Title: Gallus gallus LOC107050492 (Glutathione S-transferase)

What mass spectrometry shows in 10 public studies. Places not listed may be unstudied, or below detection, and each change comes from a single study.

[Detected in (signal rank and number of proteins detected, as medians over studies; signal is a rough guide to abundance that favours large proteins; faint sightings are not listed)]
• liver	no. 110 of 5300 (1 study)
• midbrain	no. 130 of 5800 (1 study)
• breast muscle	no. 120 of 1300 (1 study)
• brain	no. 310 of 6300 (1 study)
• chondrogenic micromass culture	no. 320 of 5900 (1 study)
• DT40 cells	no. 350 of 4100 (1 study)
• embryonic fibroblasts	no. 630 of 2300 (1 study)
• bursa of Fabricius (Gallus gallus with Reticuloendotheliosis virus)	no. 1800 of 5600 (1 study)

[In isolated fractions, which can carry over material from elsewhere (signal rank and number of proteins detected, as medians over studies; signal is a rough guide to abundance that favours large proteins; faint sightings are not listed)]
• pectoralis major muscle, sarcoplasmic reticulum	no. 170 of 1700 (1 study)
• DT40 cells, chromatin	no. 1600 of 5700 (1 study)

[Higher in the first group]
• chondrogenic micromass cultures from chicken embryonic limb bud chondroprogenitor cells; day 15 vs day 1 of chondrogenic culture: 3.8× (n=3)
• chondrogenic micromass cultures from chicken embryonic limb bud chondroprogenitor cells; day 6 vs day 1 of chondrogenic culture: 3.8× (n=3)

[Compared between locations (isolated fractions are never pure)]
• Gallus gallus embryo cells; migrasomes (collagen) vs cell body: 1.3× lower (n=3)
• Gallus gallus embryo cells; migrasomes (trypsin) vs cell body: 1.8× lower (n=2)